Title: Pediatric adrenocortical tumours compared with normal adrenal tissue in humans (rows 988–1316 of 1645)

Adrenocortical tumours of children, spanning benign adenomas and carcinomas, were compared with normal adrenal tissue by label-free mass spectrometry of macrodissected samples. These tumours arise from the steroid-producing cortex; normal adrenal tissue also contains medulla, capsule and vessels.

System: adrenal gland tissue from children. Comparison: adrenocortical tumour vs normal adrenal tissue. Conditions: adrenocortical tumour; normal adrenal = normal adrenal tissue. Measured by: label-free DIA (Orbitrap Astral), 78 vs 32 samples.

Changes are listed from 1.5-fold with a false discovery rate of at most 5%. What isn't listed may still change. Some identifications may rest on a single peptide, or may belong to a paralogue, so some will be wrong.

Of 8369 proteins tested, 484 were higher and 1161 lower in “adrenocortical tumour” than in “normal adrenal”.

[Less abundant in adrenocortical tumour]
Gene,Name,Fold change,q
FGG,Fibrinogen gamma chain,2.1×,1e-06
CSRP2,Cysteine and glycine-rich protein 2,2.1×,3e-05
RIOK2,Serine/threonine-protein kinase RIO2,2.1×,1e-08
DTNA,Dystrobrevin alpha,2.1×,4e-06
IGLV3-10,Immunoglobulin lambda variable 3-10,2.1×,1e-05
SYNJ2,Synaptojanin-2,2.1×,8e-08
ITIH2,Inter-alpha-trypsin inhibitor heavy chain H2,2.1×,9e-10
DDAH2,Putative hydrolase DDAH2,2.1×,3e-07
HDGFL3,Hepatoma-derived growth factor-related protein 3,2.1×,3e-08
CAMK1D,Calcium/calmodulin-dependent protein kinase type 1D,2.1×,6e-07
EMILIN2,EMILIN-2,2.1×,3e-06
SLFN5,Schlafen family member 5,2.1×,6e-07
HLA-DQB1,"HLA class II histocompatibility antigen, DQ beta 1 chain",2.1×,0.0005
GUCY1A2,Guanylate cyclase soluble subunit alpha-2,2.1×,3e-10
H2BC26,Histone H2B type 3-B,2.1×,3e-07
PTPRG,Receptor-type tyrosine-protein phosphatase gamma,2.1×,1e-08
PRX,Periaxin,2.1×,7e-06
GPC6,Glypican-6,2.1×,0.0004
CYGB,Cytoglobin,2.1×,6e-06
BANP,Protein BANP,2.1×,2e-06
TMOD1,Tropomodulin-1,2.1×,4e-07
FERMT1,Fermitin family homolog 1,2.1×,3e-07
GPD1,"Glycerol-3-phosphate dehydrogenase [NAD(+)], cytoplasmic",2.1×,4e-05
TCEAL6,Transcription elongation factor A protein-like 6,2.1×,9e-05
STING1,Stimulator of interferon genes protein,2.1×,1e-07
JCAD,Junctional cadherin 5-associated protein,2.1×,3e-07
NRIP2,Nuclear receptor-interacting protein 2,2.1×,3e-05
DBN1,Drebrin,2.1×,3e-06
RHAG,Ammonium transporter Rh type A,2.1×,8e-05
S100A4,Protein S100-A4,2×,1e-06
TSTD1,Thiosulfate:glutathione sulfurtransferase,2×,6e-06
KIF5A,Kinesin heavy chain isoform 5A,2×,0.0003
ABCC2,ATP-binding cassette sub-family C member 2,2×,0.0002
CD99L2,CD99 antigen-like protein 2,2×,4e-08
ALPK3,Alpha-protein kinase 3,2×,0.03
CDH1,Cadherin-1,2×,2e-07
HERPUD1,Homocysteine-responsive endoplasmic reticulum-resident ubiquitin-like domain member 1 protein,2×,0.0001
F12,Coagulation factor XII,2×,2e-07
MYL3,Myosin light chain 3,2×,1e-05
APOD,Apolipoprotein D,2×,0.0007
CP,Ceruloplasmin,2×,1e-06
CBR3,Carbonyl reductase [NADPH] 3,2×,9e-08
PIK3AP1,Phosphoinositide 3-kinase adapter protein 1,2×,0.0009
LYZ,Lysozyme C,2×,0.0008
ANXA1,Annexin A1,2×,0.0005
TNC,Tenascin,2×,0.0001
LIMS1,LIM and senescent cell antigen-like-containing domain protein 1,2×,2e-16
ITGAM,Integrin alpha-M,2×,3e-06
ACADVL,"Very long-chain specific acyl-CoA dehydrogenase, mitochondrial",2×,2e-05
TAGLN2,Transgelin-2,2×,2e-08
PCDH12,Protocadherin-12,2×,1e-06
MLXIPL,Carbohydrate-responsive element-binding protein,2×,0.01
CRTC3,CREB-regulated transcription coactivator 3,2×,2e-07
CFD,Complement factor D,2×,0.0002
SP1,Transcription factor Sp1,2×,7e-09
IGLV2-18,Immunoglobulin lambda variable 2-18,2×,4e-05
POTEKP,Putative beta-actin-like protein 3,2×,2e-05
SHISA4,Protein shisa-4,2×,3e-06
PON1,Serum paraoxonase/arylesterase 1,2×,3e-05
ADAM22,Disintegrin and metalloproteinase domain-containing protein 22,2×,0.002
FMNL3,Formin-like protein 3,2×,1e-12
ERG,Transcriptional regulator ERG,2×,2e-05
HSPG2,Basement membrane-specific heparan sulfate proteoglycan core protein,2×,5e-09
ITIH4,Inter-alpha-trypsin inhibitor heavy chain H4,2×,4e-08
ACHE,Acetylcholinesterase,2×,0.0004
ENG,Endoglin,2×,1e-08
MYOF,Myoferlin,2×,1e-07
CDC42EP1,Cdc42 effector protein 1,2×,5e-09
LARP6,La-related protein 6,2×,8e-08
TMEM231,Transmembrane protein 231,2×,8e-06
LDHD,"Probable D-lactate dehydrogenase, mitochondrial",2×,0.0008
RASSF2,Ras association domain-containing protein 2,2×,2e-07
TIMP2,Metalloproteinase inhibitor 2,2×,0.002
PRKG1,cGMP-dependent protein kinase 1,2×,9e-07
COQ8A,"Atypical kinase COQ8A, mitochondrial",2×,0.0006
PODXL,Podocalyxin,2×,5e-07
EPX,Eosinophil peroxidase,2×,0.03
LBP,Lipopolysaccharide-binding protein,2×,3e-05
ABCB1,ATP-dependent translocase ABCB1,2×,0.002
FABP4,"Fatty acid-binding protein, adipocyte",2×,0.0002
CDKN1B,Cyclin-dependent kinase inhibitor 1B,2×,5e-10
GSTP1,Glutathione S-transferase P,2×,2e-05
ABCC9,ATP-binding cassette sub-family C member 9,2×,2e-08
ASPA,Aspartoacylase,2×,0.0002
AGRN,Agrin,2×,1e-06
AKT3,RAC-gamma serine/threonine-protein kinase,2×,0.0008
MGP,Matrix Gla protein,2×,0.003
CNTN1,Contactin-1,2×,0.0003
CYTH3,Cytohesin-3,2×,4e-11
ATP2A3,Sarcoplasmic/endoplasmic reticulum calcium ATPase 3,2×,2e-05
CCN1,CCN family member 1,2×,0.02
PARVB,Beta-parvin,2×,6e-08
MYL9,Myosin regulatory light polypeptide 9,2×,2e-11
NIBAN1,Protein Niban 1,2×,9e-05
FRZB,Secreted frizzled-related protein 3,2×,2e-06
COX19,Cytochrome c oxidase assembly protein COX19,2×,0.004
FGF2,Fibroblast growth factor 2,2×,0.0005
IGHV1-2,Immunoglobulin heavy variable 1-2,2×,8e-05
MAPKAPK5,MAP kinase-activated protein kinase 5,2×,4e-07
DOCK1,Dedicator of cytokinesis protein 1,2×,8e-10
SCD5,Stearoyl-CoA desaturase 5,2×,0.0006
PHACTR2,Phosphatase and actin regulator 2,1.9×,1e-06
TNFAIP2,Tumor necrosis factor alpha-induced protein 2,1.9×,8e-08
ARHGAP6,Rho GTPase-activating protein 6,1.9×,2e-06
TGM2,Protein-glutamine gamma-glutamyltransferase 2,1.9×,1e-05
PYROXD2,Pyridine nucleotide-disulfide oxidoreductase domain-containing protein 2,1.9×,2e-05
DPEP1,Dipeptidase 1,1.9×,0.01
LAMA3,Laminin subunit alpha-3,1.9×,0.0002
PGR,Progesterone receptor,1.9×,0.009
FGL2,Fibroleukin,1.9×,0.002
FERMT3,Fermitin family homolog 3,1.9×,4e-08
VTN,Vitronectin,1.9×,0.0003
CTSF,Cathepsin F,1.9×,1e-06
ESAM,Endothelial cell-selective adhesion molecule,1.9×,3e-10
FUT8,"Alpha-(1,6)-fucosyltransferase",1.9×,4e-06
ERMAP,Erythroid membrane-associated protein,1.9×,0.005
EPS8,Epidermal growth factor receptor kinase substrate 8,1.9×,3e-11
IGHV5-51,Immunoglobulin heavy variable 5-51,1.9×,4e-06
NDUFB8,"NADH dehydrogenase [ubiquinone] 1 beta subcomplex subunit 8, mitochondrial",1.9×,2e-06
KCTD12,BTB/POZ domain-containing protein KCTD12,1.9×,2e-07
AGT,Angiotensinogen,1.9×,0.0001
SERPINB9,Serpin B9,1.9×,0.001
NFIC,Nuclear factor 1 C-type,1.9×,6e-07
EPHX2,Bifunctional epoxide hydrolase 2,1.9×,5e-06
GUCY1A1,Guanylate cyclase soluble subunit alpha-1,1.9×,5e-06
TF,Serotransferrin,1.9×,9e-08
EHD4,EH domain-containing protein 4,1.9×,6e-10
IGKV4-1,Immunoglobulin kappa variable 4-1,1.9×,7e-06
RFTN2,Raftlin-2,1.9×,3e-07
CPXM1,Probable carboxypeptidase X1,1.9×,0.009
ALB,Albumin,1.9×,2e-06
RBP4,Retinol-binding protein 4,1.9×,1e-06
C1orf198,Uncharacterized protein C1orf198,1.9×,3e-10
MPP1,55 kDa erythrocyte membrane protein,1.9×,3e-09
TJP1,Tight junction protein 1,1.9×,2e-15
TPM4,Tropomyosin alpha-4 chain,1.9×,3e-09
NTN4,Netrin-4,1.9×,0.0001
HRG,Histidine-rich glycoprotein,1.9×,1e-07
NNMT,Nicotinamide N-methyltransferase,1.9×,0.0005
SQOR,"Sulfide:quinone oxidoreductase, mitochondrial",1.9×,5e-05
GLT8D1,Glycosyltransferase 8 domain-containing protein 1,1.9×,2e-11
ARHGEF17,Rho guanine nucleotide exchange factor 17,1.9×,1e-09
ADD3,Gamma-adducin,1.9×,4e-10
RGS10,Regulator of G-protein signaling 10,1.9×,1e-06
GPM6A,Neuronal membrane glycoprotein M6-a,1.9×,1e-05
LCN2,Neutrophil gelatinase-associated lipocalin,1.9×,0.01
ECHDC3,"Enoyl-CoA hydratase domain-containing protein 3, mitochondrial",1.9×,0.02
CCDC80,Coiled-coil domain-containing protein 80,1.9×,0.0003
F9,Coagulation factor IX,1.9×,0.0001
PIGW,Glucosaminyl-phosphatidylinositol-acyltransferase PIGW,1.9×,4e-09
PDGFD,Platelet-derived growth factor D,1.9×,0.0004
MT-ND5,NADH-ubiquinone oxidoreductase chain 5,1.9×,9e-07
DOCK11,Dedicator of cytokinesis protein 11,1.9×,7e-10
LASP1,LIM and SH3 domain protein 1,1.9×,6e-13
UNC5C,Netrin receptor UNC5C,1.9×,7e-06
GPLD1,Phosphatidylinositol-glycan-specific phospholipase D,1.9×,4e-08
FAAH,Fatty-acid amide hydrolase 1,1.9×,4e-05
NRP1,Neuropilin-1,1.9×,4e-11
NCAM1,Neural cell adhesion molecule 1,1.9×,0.02
NCF1,Neutrophil cytosol factor 1,1.9×,0.0001
MBL2,Mannose-binding protein C,1.9×,0.001
IGLV5-39,Immunoglobulin lambda variable 5-39,1.9×,3e-06
ELANE,Neutrophil elastase,1.9×,0.02
LGALS1,Galectin-1,1.9×,3e-05
CREBRF,CREB3 regulatory factor,1.9×,0.005
ALOX5,Polyunsaturated fatty acid 5-lipoxygenase,1.9×,7e-07
ACTG1,Actin gamma 1,1.9×,9e-12
EFR3A,Protein EFR3 homolog A,1.9×,2e-12
IGLV3-25,Immunoglobulin lambda variable 3-25,1.9×,0.0001
TGFB1,Transforming growth factor beta-1 proprotein,1.9×,8e-07
EPB41L2,Band 4.1-like protein 2,1.9×,4e-09
SLC27A2,Long-chain fatty acid transport protein 2,1.9×,0.05
TACC3,Transforming acidic coiled-coil-containing protein 3,1.9×,0.04
CPNE2,Copine-2,1.9×,8e-11
AMOTL1,Angiomotin-like protein 1,1.9×,1e-08
VAMP3,Vesicle-associated membrane protein 3,1.9×,3e-09
GPR173,Probable G-protein coupled receptor 173,1.9×,0.003
GNAI2,Guanine nucleotide-binding protein G(i) subunit alpha-2,1.9×,5e-17
RHBDF2,Inactive rhomboid protein 2,1.9×,0.005
PKLR,Pyruvate kinase PKLR,1.9×,2e-08
SH3BP1,SH3 domain-binding protein 1,1.9×,4e-06
ANTXR2,Anthrax toxin receptor 2,1.9×,4e-08
HNMT,Histamine N-methyltransferase,1.9×,6e-06
CROCC,Rootletin,1.9×,5e-11
LYN,Tyrosine-protein kinase Lyn,1.9×,3e-08
IGLV1-51,Immunoglobulin lambda variable 1-51,1.9×,0.0007
NEDD9,Enhancer of filamentation 1,1.9×,2e-07
ADGRE5,Adhesion G protein-coupled receptor E5,1.9×,1e-05
BANF1,Barrier-to-autointegration factor,1.9×,1e-07
IGKV2-28/IGKV2D-28,Immunoglobulin kappa variable 2-28,1.9×,2e-05
WIPF1,WAS/WASL-interacting protein family member 1,1.9×,2e-07
AKR7L,Aflatoxin B1 aldehyde reductase member 4,1.9×,0.004
IGHG2,Immunoglobulin heavy constant gamma 2,1.9×,0.008
SCRN2,Secernin-2,1.9×,7e-05
TLE3,Transducin-like enhancer protein 3,1.9×,1e-06
CNP,"2',3'-cyclic-nucleotide 3'-phosphodiesterase",1.9×,4e-12
PLXDC2,Plexin domain-containing protein 2,1.9×,2e-06
SERPINA10,Protein Z-dependent protease inhibitor,1.9×,7e-06
PTPRM,Receptor-type tyrosine-protein phosphatase mu,1.9×,1e-09
PLIN1,Perilipin-1,1.9×,0.02
UGDH,UDP-glucose 6-dehydrogenase,1.9×,2e-08
PALM2AKAP2,PALM2-AKAP2 fusion protein,1.9×,2e-11
CYBA,Cytochrome b-245 light chain,1.9×,7e-05
PIP4K2A,Phosphatidylinositol 5-phosphate 4-kinase type-2 alpha,1.9×,2e-09
MYO18A,Unconventional myosin-XVIIIa,1.9×,1e-10
SVIP,Small VCP/p97-interacting protein,1.9×,2e-05
CLIC4,Chloride intracellular channel protein 4,1.9×,2e-13
EHBP1L1,EH domain-binding protein 1-like protein 1,1.8×,5e-12
RAB8B,Ras-related protein Rab-8B,1.8×,2e-11
PACSIN3,Protein kinase C and casein kinase substrate in neurons protein 3,1.8×,0.001
CCDC102A,Coiled-coil domain-containing protein 102A,1.8×,7e-09
KAT14,Cysteine-rich protein 2-binding protein,1.8×,3e-05
TMSB4X,Thymosin beta-4,1.8×,2e-05
FCN2,Ficolin-2,1.8×,4e-07
JUNB,Transcription factor JunB,1.8×,4e-07
DNASE1L1,Deoxyribonuclease-1-like 1,1.8×,5e-05
HLA-B,"HLA class I histocompatibility antigen, B alpha chain",1.8×,0.0001
VANGL1,Vang-like protein 1,1.8×,3e-11
STEAP3,Metalloreductase STEAP3,1.8×,0.007
NHS,Actin remodeling regulator NHS,1.8×,3e-06
CYSTM1,Cysteine-rich and transmembrane domain-containing protein 1,1.8×,2e-06
AQP1,Aquaporin-1,1.8×,0.0003
FBXL8,F-box/LRR-repeat protein 8,1.8×,7e-10
TAF1,Transcription initiation factor TFIID subunit 1,1.8×,3e-06
CDK14,Cyclin-dependent kinase 14,1.8×,0.03
NR2F2,COUP transcription factor 2,1.8×,5e-08
CDH5,Cadherin-5,1.8×,1e-10
IGKV1-5,Immunoglobulin kappa variable 1-5,1.8×,0.003
SERPINE2,Glia-derived nexin,1.8×,0.002
NPR1,Atrial natriuretic peptide receptor 1,1.8×,5e-06
CDH2,Cadherin-2,1.8×,0.0002
GLIPR2,Golgi-associated plant pathogenesis-related protein 1,1.8×,1e-05
RXRA,Retinoic acid receptor RXR-alpha,1.8×,6e-06
PROC,Vitamin K-dependent protein C,1.8×,0.0002
PIGR,Polymeric immunoglobulin receptor,1.8×,0.01
ADGRE2,Adhesion G protein-coupled receptor E2,1.8×,0.03
PIEZO1,Piezo-type mechanosensitive ion channel component 1,1.8×,2e-08
SEMA4G,Semaphorin-4G,1.8×,1e-07
SRGN,Serglycin,1.8×,5e-06
ELMO1,Engulfment and cell motility protein 1,1.8×,4e-08
PRRX1,Paired mesoderm homeobox protein 1,1.8×,0.0004
KANK4,KN motif and ankyrin repeat domain-containing protein 4,1.8×,0.002
F10,Coagulation factor X,1.8×,9e-05
TSKU,Tsukushi,1.8×,0.006
F7,Coagulation factor VII,1.8×,0.0004
AKR1C3,Aldo-keto reductase family 1 member C3,1.8×,0.003
NDUFS5,NADH dehydrogenase [ubiquinone] iron-sulfur protein 5,1.8×,2e-06
KCP,Kielin/chordin-like protein,1.8×,6e-07
ADARB1,Double-stranded RNA-specific editase 1,1.8×,1e-06
PHLDA1,Pleckstrin homology-like domain family A member 1,1.8×,0.008
HIC1,Hypermethylated in cancer 1 protein,1.8×,3e-05
IGFBP3,Insulin-like growth factor-binding protein 3,1.8×,0.0002
HDAC5,Histone deacetylase 5,1.8×,9e-08
STUM,Protein stum homolog,1.8×,0.02
SCG2,Secretogranin-2,1.8×,0.001
IGKV1D-33/IGKV1-33,Immunoglobulin kappa variable 1D-33,1.8×,3e-05
IGLL5,Immunoglobulin lambda-like polypeptide 5,1.8×,0.002
UACA,Uveal autoantigen with coiled-coil domains and ankyrin repeats,1.8×,9e-09
NRBP2,Nuclear receptor-binding protein 2,1.8×,2e-07
CD74,HLA class II histocompatibility antigen gamma chain,1.8×,4e-06
SYNGR1,Synaptogyrin-1,1.8×,2e-06
ARAP3,"Arf-GAP with Rho-GAP domain, ANK repeat and PH domain-containing protein 3",1.8×,6e-08
DAP,Death-associated protein 1,1.8×,2e-06
NDRG2,Protein NDRG2,1.8×,0.0001
APBB2,Amyloid beta precursor protein binding family B member 2,1.8×,2e-06
CYP3A5,Cytochrome P450 3A5,1.8×,0.03
HCLS1,Hematopoietic lineage cell-specific protein,1.8×,5e-05
DLG3,Disks large homolog 3,1.8×,0.0003
SLC40A1,Ferroportin,1.8×,8e-05
TYROBP,TYRO protein tyrosine kinase-binding protein,1.8×,0.001
USP6NL,USP6 N-terminal-like protein,1.8×,1e-07
PECAM1,Platelet endothelial cell adhesion molecule,1.8×,6e-08
GINM1,Glycoprotein integral membrane protein 1,1.8×,0.0006
NOM1,Nucleolar MIF4G domain-containing protein 1,1.8×,0.002
GON7,EKC/KEOPS complex subunit GON7,1.8×,2e-05
C9,Complement component C9,1.8×,0.0006
PAPOLG,Poly(A) polymerase gamma,1.8×,2e-06
TTC38,Tetratricopeptide repeat protein 38,1.8×,0.0004
NDUFA7,NADH dehydrogenase [ubiquinone] 1 alpha subcomplex subunit 7,1.8×,3e-05
ANXA2,Annexin A2,1.8×,6e-06
CEP57,Centrosomal protein of 57 kDa,1.8×,0.0002
FGD5,"FYVE, RhoGEF and PH domain-containing protein 5",1.8×,9e-13
REM1,GTP-binding protein REM 1,1.8×,0.003
TFPI,Tissue factor pathway inhibitor,1.8×,0.0003
PHLDB2,Pleckstrin homology-like domain family B member 2,1.8×,9e-08
TOR4A,Torsin-4A,1.8×,1e-07
PIGX,"GPI alpha-1,4-mannosyltransferase I, stabilizing subunit",1.8×,3e-05
HGFAC,Hepatocyte growth factor activator serine protease,1.8×,2e-05
EFNB1,Ephrin-B1,1.8×,4e-06
PLIN2,Perilipin-2,1.8×,0.009
CPN2,Carboxypeptidase N subunit 2,1.8×,3e-09
S100A10,Protein S100-A10,1.8×,7e-05
ARHGAP25,Rho GTPase-activating protein 25,1.8×,6e-07
H1-4,Histone H1.4,1.8×,4e-07
GNG12,Guanine nucleotide-binding protein G(I)/G(S)/G(O) subunit gamma-12,1.8×,1e-07
PLD2,Phospholipase D2,1.8×,3e-08
GC,Vitamin D-binding protein,1.8×,9e-05
IGKC,Immunoglobulin kappa constant,1.8×,0.002
IQGAP2,Ras GTPase-activating-like protein IQGAP2,1.8×,0.0001
PLCXD3,PI-PLC X domain-containing protein 3,1.8×,0.003
MAPT,Microtubule-associated protein tau,1.8×,0.007
SNTB2,Beta-2-syntrophin,1.8×,2e-08
C5AR1,C5a anaphylatoxin chemotactic receptor 1,1.8×,0.004
IGKJ3,Immunoglobulin kappa joining 3,1.8×,0.008
ARHGDIB,Rho GDP-dissociation inhibitor 2,1.8×,2e-06
GMFG,Glia maturation factor gamma,1.8×,2e-06
COMP,Cartilage oligomeric matrix protein,1.8×,0.0002
DPYSL2,Dihydropyrimidinase-related protein 2,1.8×,4e-05
SLIT2,Slit homolog 2 protein,1.8×,7e-05
SEC11C,Signal peptidase complex catalytic subunit SEC11C,1.8×,0.0004
LRRC32,Transforming growth factor beta activator LRRC32,1.8×,1e-07
FCGBP,IgGFc-binding protein,1.7×,0.004
NFIB,Nuclear factor 1 B-type,1.7×,3e-09
IGHG1,Immunoglobulin heavy constant gamma 1,1.7×,0.0009
KNG1,Kininogen-1,1.7×,5e-07
CFHR4,Complement factor H-related protein 4,1.7×,0.002
ITGA11,Integrin alpha-11,1.7×,4e-06
IL16,Pro-interleukin-16,1.7×,2e-05
SLC1A5,Neutral amino acid transporter B(0),1.7×,0.0002
SERPINA6,Corticosteroid-binding globulin,1.7×,0.0001
MYO7A,Unconventional myosin-VIIa,1.7×,0.0002
COL4A5,Collagen alpha-5(IV) chain,1.7×,8e-07
ACE,Angiotensin-converting enzyme,1.7×,0.002
SLC16A2,Monocarboxylate transporter 8,1.7×,2e-06
PGAP1,GPI inositol-deacylase,1.7×,3e-07
ARHGAP45,Rho GTPase-activating protein 45,1.7×,0.0003
VSIG4,V-set and immunoglobulin domain-containing protein 4,1.7×,0.01
NOP10,H/ACA ribonucleoprotein complex subunit 3,1.7×,0.006
FRMD6,FERM domain-containing protein 6,1.7×,4e-06